== Nhp2 H/ACA ribonucleoprotein complex subunit 2, Rattus norvegicus ==

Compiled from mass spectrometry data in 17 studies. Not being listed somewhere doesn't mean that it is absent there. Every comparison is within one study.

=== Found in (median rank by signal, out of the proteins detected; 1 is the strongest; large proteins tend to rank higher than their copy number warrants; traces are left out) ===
- R28 cells [no. 1500 of 4200 (1 study)]
- bone marrow mesenchymal stromal cells [no. 2100 of 7300 (1 study)]
- ovary [no. 1300 of 2400 (1 study)]
- astrocytes [no. 1800 of 3700 (1 study)]
- submandibular gland [no. 2300 of 4700 (1 study)]
- PC12 cells [no. 2200 of 3600 (1 study)]
- atrial cardiomyocytes [no. 2500 of 4400 (1 study)]
- thymus [no. 2300 of 3800 (1 study)]
- lung [no. 3700 of 7600 (2 studies, 3300 to 4200)]
- INS-1 cells [no. 2900 of 4600 (1 study)]
- cortical neurons [no. 2900 of 4700 (1 study)]
- heart primordium [no. 3700 of 7200 (1 study)]
- cardiomyocytes [no. 2800 of 4000 (1 study)]
- testis [no. 3400 of 5600 (1 study)]
- primitive heart tube [no. 4100 of 7100 (1 study)]
- hippocampus [no. 5600 of 8500 (2 studies, 5300 to 6000)]
- INS-1E cells [no. 6400 of 10000 (1 study)]

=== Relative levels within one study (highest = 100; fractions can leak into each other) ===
- fractions of INS-1E cells: nucleus 100, membranes 65, whole 17, cytoplasm 7

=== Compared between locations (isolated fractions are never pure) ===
- Rattus norvegicus INS-1E cells; membrane fraction vs total lysate: 2.8x higher (n=3)
- Rattus norvegicus INS-1E cells; nucleus vs total lysate: 5.3x higher (n=3)